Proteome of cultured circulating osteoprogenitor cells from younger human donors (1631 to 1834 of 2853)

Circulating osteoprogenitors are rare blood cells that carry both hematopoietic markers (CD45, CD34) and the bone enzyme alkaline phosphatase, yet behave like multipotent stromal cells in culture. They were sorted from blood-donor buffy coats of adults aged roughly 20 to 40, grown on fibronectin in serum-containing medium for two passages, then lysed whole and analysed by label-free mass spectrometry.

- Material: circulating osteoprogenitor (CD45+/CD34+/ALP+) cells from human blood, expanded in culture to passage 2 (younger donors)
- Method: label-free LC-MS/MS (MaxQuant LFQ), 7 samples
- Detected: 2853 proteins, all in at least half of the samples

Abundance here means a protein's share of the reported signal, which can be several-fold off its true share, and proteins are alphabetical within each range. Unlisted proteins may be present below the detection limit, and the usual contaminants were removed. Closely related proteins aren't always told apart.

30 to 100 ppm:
- AAAS, Aladin
- ACAD9, Complex I assembly factor ACAD9, mitochondrial
- ACOT9, Acyl-coenzyme A thioesterase 9, mitochondrial
- AGFG1, Arf-GAP domain and FG repeat-containing protein 1
- ALCAM, CD166 antigen
- ALG2, Alpha-1,3/1,6-mannosyltransferase ALG2
- ALOX5, Polyunsaturated fatty acid 5-lipoxygenase
- AMDHD2, N-acetylglucosamine-6-phosphate deacetylase
- AMPD3, AMP deaminase 3
- AP1S2, AP-1 complex subunit sigma-2
- ARHGEF10L, Rho guanine nucleotide exchange factor 10-like protein
- ARL8A, ADP-ribosylation factor-like protein 8A
- ARPC5L, Actin-related protein 2/3 complex subunit 5-like protein
- ARRB2, Beta-arrestin-2
- ARSA, Arylsulfatase A
- ATP6V0A1, V-type proton ATPase 116 kDa subunit a 1
- BAG6, Large proline-rich protein BAG6
- BCLAF1, Bcl-2-associated transcription factor 1
- BROX, BRO1 domain-containing protein BROX
- C1QC, Complement C1q subcomponent subunit C
- CCAR1, Cell division cycle and apoptosis regulator protein 1
- CCDC22, Coiled-coil domain-containing protein 22
- CD2AP, CD2-associated protein
- CD48, CD48 antigen
- CHD4, Chromodomain-helicase-DNA-binding protein 4
- CHID1, Chitinase domain-containing protein 1
- CKAP5, Cytoskeleton-associated protein 5
- CLC, Galectin-10
- CLPB, Mitochondrial disaggregase
- COPS3, COP9 signalosome complex subunit 3
- COPS4, COP9 signalosome complex subunit 4
- CPOX, Oxygen-dependent coproporphyrinogen-III oxidase, mitochondrial
- CRK, Adapter molecule crk
- CRYL1, Lambda-crystallin homolog
- CYB5B, Cytochrome b5 type B
- DAPK1, Death-associated protein kinase 1
- DDX21, Nucleolar RNA helicase 2
- DOK2, Docking protein 2
- DOK3, Docking protein 3
- DPP9, Dipeptidyl peptidase 9
- DTX3L, E3 ubiquitin-protein ligase DTX3L
- DYNC1LI2, Cytoplasmic dynein 1 light intermediate chain 2
- DYNLL2, Dynein light chain 2, cytoplasmic
- EDC4, Enhancer of mRNA-decapping protein 4
- EIF2AK2, Interferon-induced, double-stranded RNA-activated protein kinase
- EIF2B2, Translation initiation factor eIF2B subunit beta
- EML4, Echinoderm microtubule-associated protein-like 4
- ENG, Endoglin
- EXOC1, Exocyst complex component 1
- EXOC8, Exocyst complex component 8
- FAM114A2, Protein FAM114A2
- FAM120A, Constitutive coactivator of PPAR-gamma-like protein 1
- FARSA, Phenylalanine--tRNA ligase alpha subunit
- FARSB, Phenylalanine--tRNA ligase beta subunit
- FCGR2A, Low affinity immunoglobulin gamma Fc region receptor II-a
- FNBP1, Formin-binding protein 1
- FNTA, Protein farnesyltransferase/geranylgeranyltransferase type-1 subunit alpha
- FYB1, FYN-binding protein 1
- G3BP2, Ras GTPase-activating protein-binding protein 2
- GAR1, H/ACA ribonucleoprotein complex subunit 1
- GAS7, Growth arrest-specific protein 7
- GATD1, Glutamine amidotransferase-like class 1 domain-containing protein 1
- GBP2, Guanylate-binding protein 2
- GCLM, Glutamate--cysteine ligase regulatory subunit
- GGA1, ADP-ribosylation factor-binding protein GGA1
- GLG1, Golgi apparatus protein 1
- GOLGA2, Golgin subfamily A member 2
- GOLGB1, Golgin subfamily B member 1
- HAGH, Hydroxyacylglutathione hydrolase, mitochondrial
- HDAC1, Histone deacetylase 1
- HDGFL2, Hepatoma-derived growth factor-related protein 2
- HIBADH, 3-hydroxyisobutyrate dehydrogenase, mitochondrial
- HIBCH, 3-hydroxyisobutyryl-CoA hydrolase, mitochondrial
- HSD17B11, Estradiol 17-beta-dehydrogenase 11
- IDH3A, Isocitrate dehydrogenase [NAD] subunit alpha, mitochondrial
- IL16, Pro-interleukin-16
- IL1RN, Interleukin-1 receptor antagonist protein
- ILVBL, 2-hydroxyacyl-CoA lyase 2
- INPPL1, Phosphatidylinositol 3,4,5-trisphosphate 5-phosphatase 2
- IRGQ, Immunity-related GTPase family Q protein
- IVD, Isovaleryl-CoA dehydrogenase, mitochondrial
- KIAA0930, Uncharacterized protein KIAA0930
- LHPP, Phospholysine phosphohistidine inorganic pyrophosphate phosphatase
- LILRB4, Leukocyte immunoglobulin-like receptor subfamily B member 4
- LPP, Lipoma-preferred partner
- LRCH1, Leucine-rich repeat and calponin homology domain-containing protein 1
- LRRC25, Leucine-rich repeat-containing protein 25
- LSM1, U6 snRNA-associated Sm-like protein LSm1
- LSM2, U6 snRNA-associated Sm-like protein LSm2
- LSM4, U6 snRNA-associated Sm-like protein LSm4
- LSM5, U6 snRNA-associated Sm-like protein LSm5
- LXN, Latexin
- LZIC, Protein LZIC
- MAP4K4, Mitogen-activated protein kinase kinase kinase kinase 4
- MAPRE2, Microtubule-associated protein RP/EB family member 2
- MCTS1, Malignant T-cell-amplified sequence 1
- MEMO1, Protein MEMO1
- MESD, LRP chaperone MESD
- MOB4, MOB-like protein phocein
- MTX1, Metaxin-1
- NAIP, Baculoviral IAP repeat-containing protein 1
- NAPG, Gamma-soluble NSF attachment protein
- NDUFB9, NADH dehydrogenase [ubiquinone] 1 beta subcomplex subunit 9
- NEK9, Serine/threonine-protein kinase Nek9
- NENF, Neudesin
- NHERF1, Na(+)/H(+) exchange regulatory cofactor NHE-RF1
- NOLC1, Nucleolar and coiled-body phosphoprotein 1
- NOMO2/NOMO3, BOS complex subunit NOMO2
- NT5C2, Cytosolic purine 5'-nucleotidase
- NUBP1, Cytosolic Fe-S cluster assembly factor NUBP1
- NUMA1, Nuclear mitotic apparatus protein 1
- OSBPL1A, Oxysterol-binding protein-related protein 1
- PARP9, Protein mono-ADP-ribosyltransferase PARP9
- PCNA, Proliferating cell nuclear antigen
- PCYT1A, Choline-phosphate cytidylyltransferase A
- PDS5A, Sister chromatid cohesion protein PDS5 homolog A
- PFDN4, Prefoldin subunit 4
- PGP, Glycerol-3-phosphate phosphatase
- PLIN2, Perilipin-2
- PLOD1, Procollagen-lysine,2-oxoglutarate 5-dioxygenase 1
- PMPCA, Mitochondrial-processing peptidase subunit alpha
- POLR2E, DNA-directed RNA polymerases I, II, and III subunit RPABC1
- PPP1R14B, Protein phosphatase 1 regulatory subunit 14B
- PPP6C, Serine/threonine-protein phosphatase 6 catalytic subunit
- PPP6R1, Serine/threonine-protein phosphatase 6 regulatory subunit 1
- PRPF4, U4/U6 small nuclear ribonucleoprotein Prp4
- PRPS1, Ribose-phosphate pyrophosphokinase 1
- PRPSAP2, Phosphoribosyl pyrophosphate synthase-associated protein 2
- PSAT1, Phosphoserine aminotransferase
- PSMD5, 26S proteasome non-ATPase regulatory subunit 5
- PSMD9, 26S proteasome non-ATPase regulatory subunit 9
- PSME3, Proteasome activator complex subunit 3
- PSMF1, Proteasome inhibitor PI31 subunit
- PSTPIP2, Proline-serine-threonine phosphatase-interacting protein 2
- PTPN11, Tyrosine-protein phosphatase non-receptor type 11
- PTRHD1, Putative peptidyl-tRNA hydrolase PTRHD1
- RAB3GAP1, Rab3 GTPase-activating protein catalytic subunit
- RAD21, Double-strand-break repair protein rad21 homolog
- RANGAP1, Ran GTPase-activating protein 1
- RBM39, RNA-binding protein 39
- REEP5, Receptor expression-enhancing protein 5
- RELA, Transcription factor p65
- RMDN1, Regulator of microtubule dynamics protein 1
- RNPS1, RNA-binding protein with serine-rich domain 1
- ROCK1, Rho-associated protein kinase 1
- RPE, Ribulose-phosphate 3-epimerase
- RRAS, Ras-related protein R-Ras
- RTCA, RNA 3'-terminal phosphate cyclase
- RUVBL2, RuvB-like 2
- SBDS, Ribosome maturation protein SBDS
- SEC11A, Signal peptidase complex catalytic subunit SEC11A
- SERPINH1, Serpin H1
- SFXN1, Sideroflexin-1
- SH3KBP1, SH3 domain-containing kinase-binding protein 1
- SH3PXD2B, SH3 and PX domain-containing protein 2B
- SIAE, Sialate O-acetylesterase
- SLC25A11, Mitochondrial 2-oxoglutarate/malate carrier protein
- SLC30A1, Proton-coupled zinc antiporter SLC30A1
- SMC1A, Structural maintenance of chromosomes protein 1A
- SMC3, Structural maintenance of chromosomes protein 3
- SNRNP40, U5 small nuclear ribonucleoprotein 40 kDa protein
- SNRPB2, U2 small nuclear ribonucleoprotein B''
- SNX12, Sorting nexin-12
- SNX18, Sorting nexin-18
- SOAT1, Sterol O-acyltransferase 1
- SON, Protein SON
- SORD, Sorbitol dehydrogenase
- SPAG9, C-Jun-amino-terminal kinase-interacting protein 4
- SPG21, Maspardin
- SPPL2A, Signal peptide peptidase-like 2A
- SRRM2, Serine/arginine repetitive matrix protein 2
- SRSF5, Serine/arginine-rich splicing factor 5
- STAT5A, Signal transducer and activator of transcription 5A
- STMN1, Stathmin
- STRN, Striatin
- STT3B, Dolichyl-diphosphooligosaccharide--protein glycosyltransferase subunit STT3B
- SYNGR2, Synaptogyrin-2
- TAOK3, Serine/threonine-protein kinase TAO3
- TES, Testin
- THEMIS2, Protein THEMIS2
- THRAP3, Thyroid hormone receptor-associated protein 3
- TMED4, Transmembrane emp24 domain-containing protein 4
- TMEM33, Transmembrane protein 33
- TMX1, Thioredoxin-related transmembrane protein 1
- TOMM20, Mitochondrial import receptor subunit TOM20 homolog
- TOMM22, Mitochondrial import receptor subunit TOM22 homolog
- TP53I3, Quinone oxidoreductase PIG3
- TRAP1, Heat shock protein 75 kDa, mitochondrial
- TRAPPC2/TRAPPC2B, Trafficking protein particle complex subunit 2
- TRAPPC3, Trafficking protein particle complex subunit 3
- TUBG1/TUBG2, Tubulin gamma-1 chain
- TWF1, Twinfilin-1
- UBA7, Ubiquitin-like modifier-activating enzyme 7
- UBAP2L, Ubiquitin-associated protein 2-like
- UFD1, Ubiquitin recognition factor in ER-associated degradation protein 1
- UPP1, Uridine phosphorylase 1
- UQCR10, Cytochrome b-c1 complex subunit 9
- USP9X, Ubiquitin carboxyl-terminal hydrolase 9X
- VPS16, Vacuolar protein sorting-associated protein 16 homolog
- VPS35L, VPS35 endosomal protein-sorting factor-like
- VPS4A, Vacuolar protein sorting-associated protein 4A
- WASHC4, WASH complex subunit 4
- WDR11, WD repeat-containing protein 11
- ZFYVE16, Zinc finger FYVE domain-containing protein 16